## Gallus gallus MINPP1 Multiple inositol polyphosphate phosphatase 1

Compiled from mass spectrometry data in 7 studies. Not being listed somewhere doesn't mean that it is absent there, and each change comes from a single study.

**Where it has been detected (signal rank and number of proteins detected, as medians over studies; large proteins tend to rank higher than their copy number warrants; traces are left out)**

  brain [no. 1400 of 6300 (1 study)]
  upper beak epithelium [no. 730 of 1500 (1 study)]
  embryonic fibroblasts [no. 1000 of 2300 (1 study)]
  DT40 cells [no. 2700 of 6100 (1 study)]
  liver [no. 2600 of 5300 (1 study)]

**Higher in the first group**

  day 15 vs day 1 of chondrogenic culture — chondrogenic micromass cultures from chicken embryonic limb bud chondroprogenitor cells — 2.5-fold (n=3)

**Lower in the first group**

  day 6 vs day 1 of chondrogenic culture — chondrogenic micromass cultures from chicken embryonic limb bud chondroprogenitor cells — 2-fold (n=3)

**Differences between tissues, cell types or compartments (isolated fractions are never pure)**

  migrasomes (collagen) vs cell body — Gallus gallus embryo cells — 2.3-fold higher (n=3)
  migrasomes (trypsin) vs cell body — Gallus gallus embryo cells — 2.6-fold higher (n=2)